Phosphorylation sites in human iPSC-derived alveolar type 2 cells after doxycycline-induced KRAS G12D expression versus vehicle [1-128 of 256]

Alveolar epithelial type 2 cells are a proposed cell of origin for lung adenocarcinoma. Here, type 2-like cells were derived from a human induced pluripotent stem cell line carrying NKX2-1 and SFTPC fluorescent reporters and a doxycycline-inducible mutant KRAS G12D cassette. Cells exposed to doxycycline were compared with vehicle-treated cells. KRAS G12D is locked in its active GTP-bound state and drives RAF–MEK–ERK (MAPK) signalling, the most common oncogenic route in lung adenocarcinoma.

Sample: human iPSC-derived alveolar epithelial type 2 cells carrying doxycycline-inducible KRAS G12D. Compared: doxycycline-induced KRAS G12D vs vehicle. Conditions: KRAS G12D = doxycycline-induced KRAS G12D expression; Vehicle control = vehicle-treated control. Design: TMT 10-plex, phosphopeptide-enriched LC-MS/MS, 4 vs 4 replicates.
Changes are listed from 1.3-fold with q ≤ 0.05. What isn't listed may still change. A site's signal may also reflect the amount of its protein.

Of 5123 phosphorylation sites compared, 93 were higher and 163 lower in “KRAS G12D” than in “Vehicle control”.

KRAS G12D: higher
{"Gene name": "MAPK1", "Site": "T185 and/or Y187", "Accession": "P28482", "Protein": "Mitogen-activated protein kinase 1", "Factor": "2.1×", "Consistent replicates": "4/4"}
{"Gene name": "RPS6KA1", "Site": "S363 and/or S369", "Accession": "Q15418", "Protein": "Ribosomal protein S6 kinase alpha-1", "Factor": "2×", "Consistent replicates": "4/4"}
{"Gene name": "SETD1A", "Site": "T1167 and/or S1169", "Accession": "O15047", "Protein": "Histone-lysine N-methyltransferase SETD1A", "Factor": "1.8×", "Consistent replicates": "4/4"}
{"Gene name": "MAPK3", "Site": "T202", "Accession": "P27361", "Protein": "Mitogen-activated protein kinase 3", "Factor": "1.7×", "Consistent replicates": "4/4"}
{"Gene name": "RAPH1", "Site": "S853 and/or S856", "Accession": "Q70E73", "Protein": "Ras-associated and pleckstrin homology domains-containing protein 1", "Factor": "1.7×", "Consistent replicates": "4/4"}
{"Gene name": "SOS1", "Site": "S1161", "Accession": "Q07889", "Protein": "Son of sevenless homolog 1", "Factor": "1.7×", "Consistent replicates": "4/4"}
{"Gene name": "SPAG9", "Site": "S730", "Accession": "O60271", "Protein": "C-Jun-amino-terminal kinase-interacting protein 4", "Factor": "1.7×", "Consistent replicates": "4/4"}
{"Gene name": "EPN2", "Site": "S178 and/or S182", "Accession": "O95208", "Protein": "Epsin-2", "Factor": "1.7×", "Consistent replicates": "4/4"}
{"Gene name": "SPAG9", "Site": "S733", "Accession": "O60271", "Protein": "C-Jun-amino-terminal kinase-interacting protein 4", "Factor": "1.7×", "Consistent replicates": "4/4"}
{"Gene name": "MYCBP2", "Site": "T2683 and/or S2687", "Accession": "O75592", "Protein": "E3 ubiquitin-protein ligase MYCBP2", "Factor": "1.7×", "Consistent replicates": "4/4"}
{"Gene name": "FLII", "Site": "S436", "Accession": "Q13045", "Protein": "Protein flightless-1 homolog", "Factor": "1.5×", "Consistent replicates": "4/4"}
{"Gene name": "ESYT2", "Site": "S691", "Accession": "A0FGR8", "Protein": "Extended synaptotagmin-2", "Factor": "1.5×", "Consistent replicates": "4/4"}
{"Gene name": "NOP56", "Site": "S563", "Accession": "O00567", "Protein": "Nucleolar protein 56", "Factor": "1.5×", "Consistent replicates": "4/4"}
{"Gene name": "DENND1A", "Site": "S536 and/or S546", "Accession": "Q8TEH3", "Protein": "DENN domain-containing protein 1A", "Factor": "1.5×", "Consistent replicates": "4/4"}
{"Gene name": "POM121C/POM121", "Site": "S358", "Accession": "A8CG34", "Protein": "Nuclear envelope pore membrane protein POM 121C", "Factor": "1.5×", "Consistent replicates": "4/4"}
{"Gene name": "PML", "Site": "S480", "Accession": "P29590", "Protein": "Protein PML", "Factor": "1.5×", "Consistent replicates": "4/4"}
{"Gene name": "EIF4B", "Site": "S422", "Accession": "P23588", "Protein": "Eukaryotic translation initiation factor 4B", "Factor": "1.5×", "Consistent replicates": "4/4"}
{"Gene name": "CIR1", "Site": "S305 and/or S307", "Accession": "Q86X95", "Protein": "Corepressor interacting with RBPJ 1", "Factor": "1.5×", "Consistent replicates": "4/4"}
{"Gene name": "RPS6", "Site": "S242", "Accession": "P62753", "Protein": "Small ribosomal subunit protein eS6", "Factor": "1.5×", "Consistent replicates": "4/4"}
{"Gene name": "KIF1A", "Site": "S937", "Accession": "Q12756", "Protein": "Kinesin-like protein KIF1A", "Factor": "1.5×", "Consistent replicates": "4/4"}
{"Gene name": "PRRC2C", "Site": "S929", "Accession": "Q9Y520", "Protein": "Protein PRRC2C", "Factor": "1.5×", "Consistent replicates": "4/4"}
{"Gene name": "FOSL2", "Site": "S19", "Accession": "P15408", "Protein": "Fos-related antigen 2", "Factor": "1.5×", "Consistent replicates": "4/4"}
{"Gene name": "EIF4B", "Site": "S424", "Accession": "P23588", "Protein": "Eukaryotic translation initiation factor 4B", "Factor": "1.5×", "Consistent replicates": "4/4"}
{"Gene name": "SRRM1", "Site": "S675", "Accession": "Q8IYB3", "Protein": "Serine/arginine repetitive matrix protein 1", "Factor": "1.5×", "Consistent replicates": "4/4"}
{"Gene name": "SRRM2", "Site": "T1531 and/or S1537", "Accession": "Q9UQ35", "Protein": "Serine/arginine repetitive matrix protein 2", "Factor": "1.5×", "Consistent replicates": "4/4"}
{"Gene name": "CLDN7", "Site": "S207", "Accession": "O95471", "Protein": "Claudin-7", "Factor": "1.5×", "Consistent replicates": "4/4"}
{"Gene name": "THRAP3", "Site": "S257", "Accession": "Q9Y2W1", "Protein": "Thyroid hormone receptor-associated protein 3", "Factor": "1.5×", "Consistent replicates": "4/4"}
{"Gene name": "LARP7", "Site": "T344", "Accession": "Q4G0J3", "Protein": "La-related protein 7", "Factor": "1.5×", "Consistent replicates": "4/4"}
{"Gene name": "SEC62", "Site": "T375", "Accession": "Q99442", "Protein": "Translocation protein SEC62", "Factor": "1.5×", "Consistent replicates": "4/4"}
{"Gene name": "EIF4B", "Site": "S425", "Accession": "P23588", "Protein": "Eukaryotic translation initiation factor 4B", "Factor": "1.4×", "Consistent replicates": "4/4"}
{"Gene name": "SRRM2", "Site": "S2727 and/or S2729", "Accession": "Q9UQ35", "Protein": "Serine/arginine repetitive matrix protein 2", "Factor": "1.4×", "Consistent replicates": "4/4"}
{"Gene name": "CDC42BPB", "Site": "S1693", "Accession": "Q9Y5S2", "Protein": "Serine/threonine-protein kinase MRCK beta", "Factor": "1.4×", "Consistent replicates": "4/4"}
{"Gene name": "ATP8A1", "Site": "S25 and/or S29", "Accession": "Q9Y2Q0", "Protein": "Phospholipid-transporting ATPase IA", "Factor": "1.4×", "Consistent replicates": "4/4"}
{"Gene name": "STT3B", "Site": "S498 and/or S499", "Accession": "Q8TCJ2", "Protein": "Dolichyl-diphosphooligosaccharide--protein glycosyltransferase subunit STT3B", "Factor": "1.4×", "Consistent replicates": "4/4"}
{"Gene name": "SUN2", "Site": "S19", "Accession": "Q9UH99", "Protein": "SUN domain-containing protein 2", "Factor": "1.4×", "Consistent replicates": "4/4"}
{"Gene name": "CTTN", "Site": "S418", "Accession": "Q14247", "Protein": "Src substrate cortactin", "Factor": "1.4×", "Consistent replicates": "4/4"}
{"Gene name": "THRAP3", "Site": "S248", "Accession": "Q9Y2W1", "Protein": "Thyroid hormone receptor-associated protein 3", "Factor": "1.4×", "Consistent replicates": "4/4"}
{"Gene name": "PRAG1", "Site": "S771 and/or S782", "Accession": "Q86YV5", "Protein": "Inactive tyrosine-protein kinase PRAG1", "Factor": "1.4×", "Consistent replicates": "4/4"}
{"Gene name": "OXR1", "Site": "S201", "Accession": "Q8N573", "Protein": "Oxidation resistance protein 1", "Factor": "1.4×", "Consistent replicates": "4/4"}
{"Gene name": "TASOR", "Site": "S699 and/or T701", "Accession": "Q9UK61", "Protein": "Protein TASOR", "Factor": "1.4×", "Consistent replicates": "4/4"}
{"Gene name": "AP3B1", "Site": "S750 and/or S752", "Accession": "O00203", "Protein": "AP-3 complex subunit beta-1", "Factor": "1.4×", "Consistent replicates": "4/4"}
{"Gene name": "PKP2", "Site": "S183", "Accession": "Q99959", "Protein": "Plakophilin-2", "Factor": "1.4×", "Consistent replicates": "4/4"}
{"Gene name": "UFL1", "Site": "S458", "Accession": "O94874", "Protein": "E3 UFM1-protein ligase 1", "Factor": "1.4×", "Consistent replicates": "4/4"}
{"Gene name": "CCDC186", "Site": "S729", "Accession": "Q7Z3E2", "Protein": "Coiled-coil domain-containing protein 186", "Factor": "1.4×", "Consistent replicates": "4/4"}
{"Gene name": "PDLIM5", "Site": "S228", "Accession": "Q96HC4", "Protein": "PDZ and LIM domain protein 5", "Factor": "1.4×", "Consistent replicates": "4/4"}
{"Gene name": "MAP1B", "Site": "S1797", "Accession": "P46821", "Protein": "Microtubule-associated protein 1B", "Factor": "1.4×", "Consistent replicates": "4/4"}
{"Gene name": "RHBDF2", "Site": "S323", "Accession": "Q6PJF5", "Protein": "Inactive rhomboid protein 2", "Factor": "1.4×", "Consistent replicates": "4/4"}
{"Gene name": "REM2", "Site": "T31", "Accession": "Q8IYK8", "Protein": "GTP-binding protein REM 2", "Factor": "1.4×", "Consistent replicates": "4/4"}
{"Gene name": "RRBP1", "Site": "S573", "Accession": "Q9P2E9", "Protein": "Ribosome-binding protein 1", "Factor": "1.4×", "Consistent replicates": "4/4"}
{"Gene name": "SLC4A4", "Site": "S86", "Accession": "Q9Y6R1", "Protein": "Electrogenic sodium bicarbonate cotransporter 1", "Factor": "1.4×", "Consistent replicates": "4/4"}
{"Gene name": "PHF6", "Site": "S138", "Accession": "Q8IWS0", "Protein": "PHD finger protein 6", "Factor": "1.4×", "Consistent replicates": "4/4"}
{"Gene name": "ACIN1", "Site": "T254", "Accession": "Q9UKV3", "Protein": "Apoptotic chromatin condensation inducer in the nucleus", "Factor": "1.4×", "Consistent replicates": "4/4"}
{"Gene name": "PHF2", "Site": "S1059", "Accession": "O75151", "Protein": "Lysine-specific demethylase PHF2", "Factor": "1.4×", "Consistent replicates": "4/4"}
{"Gene name": "REM2", "Site": "S27", "Accession": "Q8IYK8", "Protein": "GTP-binding protein REM 2", "Factor": "1.4×", "Consistent replicates": "4/4"}
{"Gene name": "ACBD5", "Site": "S196 and/or S200", "Accession": "Q5T8D3", "Protein": "Acyl-CoA-binding domain-containing protein 5", "Factor": "1.4×", "Consistent replicates": "4/4"}
{"Gene name": "SRPK2", "Site": "S496", "Accession": "P78362", "Protein": "SRSF protein kinase 2", "Factor": "1.4×", "Consistent replicates": "4/4"}
{"Gene name": "POLR1F", "Site": "S316", "Accession": "Q3B726", "Protein": "DNA-directed RNA polymerase I subunit RPA43", "Factor": "1.4×", "Consistent replicates": "4/4"}
{"Gene name": "ZC3H4", "Site": "S92 and/or S94", "Accession": "Q9UPT8", "Protein": "Zinc finger CCCH domain-containing protein 4", "Factor": "1.3×", "Consistent replicates": "4/4"}
{"Gene name": "RBM15", "Site": "S722 and/or S724", "Accession": "Q96T37", "Protein": "RNA-binding protein 15", "Factor": "1.3×", "Consistent replicates": "4/4"}
{"Gene name": "NF1", "Site": "S2496", "Accession": "P21359", "Protein": "Neurofibromin", "Factor": "1.3×", "Consistent replicates": "4/4"}
{"Gene name": "RRP1B", "Site": "S735", "Accession": "Q14684", "Protein": "Ribosomal RNA processing protein 1 homolog B", "Factor": "1.3×", "Consistent replicates": "4/4"}
{"Gene name": "MED1", "Site": "S1481 and/or S1482", "Accession": "Q15648", "Protein": "Mediator of RNA polymerase II transcription subunit 1", "Factor": "1.3×", "Consistent replicates": "4/4"}
{"Gene name": "PRRC2C", "Site": "S926", "Accession": "Q9Y520", "Protein": "Protein PRRC2C", "Factor": "1.3×", "Consistent replicates": "4/4"}
{"Gene name": "MAP1B", "Site": "S1793", "Accession": "P46821", "Protein": "Microtubule-associated protein 1B", "Factor": "1.3×", "Consistent replicates": "4/4"}

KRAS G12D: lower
{"Symbol": "PRP4K", "Residue": "S578 and/or S580", "Protein id": "Q13523", "Protein": "Serine/threonine-protein kinase PRP4 homolog", "Factor": "2.1×", "Consistent replicates": "4/4"}
{"Symbol": "TBC1D4", "Residue": "S588 and/or S591", "Protein id": "O60343", "Protein": "TBC1 domain family member 4", "Factor": "2.1×", "Consistent replicates": "4/4"}
{"Symbol": "CHLSN", "Residue": "S175", "Protein id": "Q9BRJ6", "Protein": "Protein cholesin", "Factor": "2×", "Consistent replicates": "4/4"}
{"Symbol": "REEP4", "Residue": "S253 and/or S257", "Protein id": "Q9H6H4", "Protein": "Receptor expression-enhancing protein 4", "Factor": "2×", "Consistent replicates": "4/4"}
{"Symbol": "EPS8L2", "Residue": "S17", "Protein id": "Q9H6S3", "Protein": "Epidermal growth factor receptor kinase substrate 8-like protein 2", "Factor": "1.9×", "Consistent replicates": "4/4"}
{"Symbol": "PKP2", "Residue": "S155", "Protein id": "Q99959", "Protein": "Plakophilin-2", "Factor": "1.8×", "Consistent replicates": "4/4"}
{"Symbol": "PCYT1A", "Residue": "S329 and/or S331", "Protein id": "P49585", "Protein": "Choline-phosphate cytidylyltransferase A", "Factor": "1.8×", "Consistent replicates": "4/4"}
{"Symbol": "FNBP4", "Residue": "S427", "Protein id": "Q8N3X1", "Protein": "Formin-binding protein 4", "Factor": "1.8×", "Consistent replicates": "4/4"}
{"Symbol": "DKC1", "Residue": "S513", "Protein id": "O60832", "Protein": "H/ACA ribonucleoprotein complex subunit DKC1", "Factor": "1.8×", "Consistent replicates": "4/4"}
{"Symbol": "NDRG2", "Residue": "S332 and/or S338", "Protein id": "Q9UN36", "Protein": "Protein NDRG2", "Factor": "1.8×", "Consistent replicates": "4/4"}
{"Symbol": "SEPTIN9", "Residue": "T38 and/or T42", "Protein id": "Q9UHD8", "Protein": "Septin-9", "Factor": "1.7×", "Consistent replicates": "4/4"}
{"Symbol": "BCLAF1", "Residue": "S658 and/or T661", "Protein id": "Q9NYF8", "Protein": "Bcl-2-associated transcription factor 1", "Factor": "1.7×", "Consistent replicates": "4/4"}
{"Symbol": "MISP", "Residue": "S397", "Protein id": "Q8IVT2", "Protein": "Mitotic interactor and substrate of PLK1", "Factor": "1.7×", "Consistent replicates": "4/4"}
{"Symbol": "PKP2", "Residue": "S151", "Protein id": "Q99959", "Protein": "Plakophilin-2", "Factor": "1.7×", "Consistent replicates": "4/4"}
{"Symbol": "MYH10", "Residue": "S1975", "Protein id": "P35580", "Protein": "Myosin-10", "Factor": "1.7×", "Consistent replicates": "4/4"}
{"Symbol": "DOCK6", "Residue": "T2029 and/or S2036", "Protein id": "Q96HP0", "Protein": "Dedicator of cytokinesis protein 6", "Factor": "1.7×", "Consistent replicates": "4/4"}
{"Symbol": "USP34", "Residue": "T3381", "Protein id": "Q70CQ2", "Protein": "Ubiquitin carboxyl-terminal hydrolase 34", "Factor": "1.7×", "Consistent replicates": "4/4"}
{"Symbol": "SRSF10", "Residue": "S131 and/or S133", "Protein id": "O75494", "Protein": "Serine/arginine-rich splicing factor 10", "Factor": "1.7×", "Consistent replicates": "4/4"}
{"Symbol": "RALGAPA2", "Residue": "S376", "Protein id": "Q2PPJ7", "Protein": "Ral GTPase-activating protein subunit alpha-2", "Factor": "1.7×", "Consistent replicates": "4/4"}
{"Symbol": "SRRM2", "Residue": "S358", "Protein id": "Q9UQ35", "Protein": "Serine/arginine repetitive matrix protein 2", "Factor": "1.7×", "Consistent replicates": "4/4"}
{"Symbol": "SRGAP2", "Residue": "T1014", "Protein id": "O75044", "Protein": "SLIT-ROBO Rho GTPase-activating protein 2", "Factor": "1.7×", "Consistent replicates": "4/4"}
{"Symbol": "CANX", "Residue": "S583", "Protein id": "P27824", "Protein": "Calnexin", "Factor": "1.6×", "Consistent replicates": "4/4"}
{"Symbol": "CDK12", "Residue": "S301 and/or S303", "Protein id": "Q9NYV4", "Protein": "Cyclin-dependent kinase 12", "Factor": "1.6×", "Consistent replicates": "4/4"}
{"Symbol": "ARHGEF10", "Residue": "S1287", "Protein id": "O15013", "Protein": "Rho guanine nucleotide exchange factor 10", "Factor": "1.6×", "Consistent replicates": "4/4"}
{"Symbol": "BNIP3", "Residue": "T72", "Protein id": "Q12983", "Protein": "BCL2/adenovirus E1B 19 kDa protein-interacting protein 3", "Factor": "1.6×", "Consistent replicates": "4/4"}
{"Symbol": "PNN", "Residue": "S694", "Protein id": "Q9H307", "Protein": "Pinin", "Factor": "1.6×", "Consistent replicates": "4/4"}
{"Symbol": "FZR1", "Residue": "T32 and/or S35", "Protein id": "Q9UM11", "Protein": "Fizzy-related protein homolog", "Factor": "1.6×", "Consistent replicates": "4/4"}
{"Symbol": "FILIP1L", "Residue": "T986 and/or T994", "Protein id": "Q4L180", "Protein": "Filamin A-interacting protein 1-like", "Factor": "1.6×", "Consistent replicates": "4/4"}
{"Symbol": "ABRAXAS1", "Residue": "S387 and/or T390", "Protein id": "Q6UWZ7", "Protein": "BRCA1-A complex subunit Abraxas 1", "Factor": "1.6×", "Consistent replicates": "4/4"}
{"Symbol": "VPS26A", "Residue": "S315", "Protein id": "O75436", "Protein": "Vacuolar protein sorting-associated protein 26A", "Factor": "1.6×", "Consistent replicates": "4/4"}
{"Symbol": "SLC2A13", "Residue": "S640 and/or S645", "Protein id": "Q96QE2", "Protein": "Proton myo-inositol cotransporter", "Factor": "1.6×", "Consistent replicates": "4/4"}
{"Symbol": "TIMELESS", "Residue": "S1173", "Protein id": "Q9UNS1", "Protein": "Protein timeless homolog", "Factor": "1.6×", "Consistent replicates": "4/4"}
{"Symbol": "VANGL2/VANGL1", "Residue": "S517 and/or S520", "Protein id": "Q9ULK5", "Protein": "Vang-like protein 2", "Factor": "1.6×", "Consistent replicates": "4/4"}
{"Symbol": "DNTTIP2", "Residue": "T232 and/or S236", "Protein id": "Q5QJE6", "Protein": "Deoxynucleotidyltransferase terminal-interacting protein 2", "Factor": "1.6×", "Consistent replicates": "4/4"}
{"Symbol": "TICRR", "Residue": "S838 and/or S841", "Protein id": "Q7Z2Z1", "Protein": "Treslin", "Factor": "1.6×", "Consistent replicates": "4/4"}
{"Symbol": "ATAT1", "Residue": "S270", "Protein id": "Q5SQI0", "Protein": "Alpha-tubulin N-acetyltransferase 1", "Factor": "1.6×", "Consistent replicates": "4/4"}
{"Symbol": "CTNND1", "Residue": "Y221", "Protein id": "O60716", "Protein": "Catenin delta-1", "Factor": "1.6×", "Consistent replicates": "4/4"}
{"Symbol": "ENAH", "Residue": "T502 and/or S508", "Protein id": "Q8N8S7", "Protein": "Protein enabled homolog", "Factor": "1.5×", "Consistent replicates": "4/4"}
{"Symbol": "BAZ1B", "Residue": "S347", "Protein id": "Q9UIG0", "Protein": "Tyrosine-protein kinase BAZ1B", "Factor": "1.5×", "Consistent replicates": "4/4"}
{"Symbol": "DPF2", "Residue": "S142", "Protein id": "Q92785", "Protein": "Zinc finger protein ubi-d4", "Factor": "1.5×", "Consistent replicates": "4/4"}
{"Symbol": "PA2G4", "Residue": "T386", "Protein id": "Q9UQ80", "Protein": "Proliferation-associated protein 2G4", "Factor": "1.5×", "Consistent replicates": "4/4"}
{"Symbol": "PMS2CL/PMS2", "Residue": "S50 and/or T53", "Protein id": "Q68D20", "Protein": "Protein PMS2CL", "Factor": "1.5×", "Consistent replicates": "4/4"}
{"Symbol": "TOPORS", "Residue": "S735 and/or S736", "Protein id": "Q9NS56", "Protein": "E3 ubiquitin-protein ligase Topors", "Factor": "1.5×", "Consistent replicates": "4/4"}
{"Symbol": "DSTN", "Residue": "S3", "Protein id": "P60981", "Protein": "Destrin", "Factor": "1.5×", "Consistent replicates": "4/4"}
{"Symbol": "NELFE", "Residue": "S115", "Protein id": "P18615", "Protein": "Negative elongation factor E", "Factor": "1.5×", "Consistent replicates": "4/4"}
{"Symbol": "KLF6", "Residue": "S150 and/or S151", "Protein id": "Q99612", "Protein": "Krueppel-like factor 6", "Factor": "1.5×", "Consistent replicates": "4/4"}
{"Symbol": "HNRNPU", "Residue": "S4", "Protein id": "Q00839", "Protein": "Heterogeneous nuclear ribonucleoprotein U", "Factor": "1.5×", "Consistent replicates": "4/4"}
{"Symbol": "AKAP13", "Residue": "S1642 and/or S1645", "Protein id": "Q12802", "Protein": "A-kinase anchor protein 13", "Factor": "1.5×", "Consistent replicates": "4/4"}
{"Symbol": "CTNND2", "Residue": "S1065", "Protein id": "Q9UQB3", "Protein": "Catenin delta-2", "Factor": "1.5×", "Consistent replicates": "4/4"}
{"Symbol": "DPYSL3", "Residue": "T507", "Protein id": "Q14195", "Protein": "Dihydropyrimidinase-related protein 3", "Factor": "1.5×", "Consistent replicates": "4/4"}
{"Symbol": "RANBP10", "Residue": "S361", "Protein id": "Q6VN20", "Protein": "Ran-binding protein 10", "Factor": "1.5×", "Consistent replicates": "4/4"}
{"Symbol": "EEF2K", "Residue": "S72 and/or S74", "Protein id": "O00418", "Protein": "Eukaryotic elongation factor 2 kinase", "Factor": "1.5×", "Consistent replicates": "4/4"}
{"Symbol": "DPYSL3", "Residue": "T514", "Protein id": "Q14195", "Protein": "Dihydropyrimidinase-related protein 3", "Factor": "1.5×", "Consistent replicates": "4/4"}
{"Symbol": "HNRNPC", "Residue": "S182", "Protein id": "P07910", "Protein": "Heterogeneous nuclear ribonucleoproteins C1/C2", "Factor": "1.5×", "Consistent replicates": "4/4"}
{"Symbol": "CTNND1", "Residue": "S230", "Protein id": "O60716", "Protein": "Catenin delta-1", "Factor": "1.5×", "Consistent replicates": "4/4"}
{"Symbol": "MAP1A", "Residue": "S2104 and/or T2105", "Protein id": "P78559", "Protein": "Microtubule-associated protein 1A", "Factor": "1.5×", "Consistent replicates": "4/4"}
{"Symbol": "CTNND2", "Residue": "T457 and/or S461", "Protein id": "Q9UQB3", "Protein": "Catenin delta-2", "Factor": "1.5×", "Consistent replicates": "4/4"}
{"Symbol": "ATF7", "Residue": "S44", "Protein id": "P17544", "Protein": "Cyclic AMP-dependent transcription factor ATF-7", "Factor": "1.5×", "Consistent replicates": "4/4"}
{"Symbol": "NDRG1", "Residue": "S333", "Protein id": "Q92597", "Protein": "Protein NDRG1", "Factor": "1.5×", "Consistent replicates": "4/4"}
{"Symbol": "FARP1", "Residue": "S336 and/or S340", "Protein id": "Q9Y4F1", "Protein": "FERM, ARHGEF and pleckstrin domain-containing protein 1", "Factor": "1.5×", "Consistent replicates": "4/4"}
{"Symbol": "ZC3H18", "Residue": "S532", "Protein id": "Q86VM9", "Protein": "Zinc finger CCCH domain-containing protein 18", "Factor": "1.5×", "Consistent replicates": "4/4"}
{"Symbol": "PRKD3", "Residue": "S6", "Protein id": "O94806", "Protein": "Serine/threonine-protein kinase D3", "Factor": "1.5×", "Consistent replicates": "4/4"}
{"Symbol": "GRIPAP1", "Residue": "S665", "Protein id": "Q4V328", "Protein": "GRIP1-associated protein 1", "Factor": "1.5×", "Consistent replicates": "4/4"}
{"Symbol": "DPM1", "Residue": "S9", "Protein id": "O60762", "Protein": "Dolichol-phosphate mannosyltransferase subunit 1", "Factor": "1.5×", "Consistent replicates": "4/4"}

Sites rising with KRAS G12D point to MAPK pathway activation: the activation-loop sites of ERK2 (MAPK1 T185/Y187) and ERK1 (MAPK3 T202) go up, along with sites on the ERK-activated kinase RSK1 (RPS6KA1 S363/S369) and on the known RSK target EIF4B S422. SOS1 S1161, a RSK site linked to negative feedback on RAS activation, also rises. All replicates derive from a single engineered iPSC line, so they are repeats from one individual. Site-level phosphorylation was not corrected for changes in total protein, and isobaric-tag ratios tend to compress fold changes.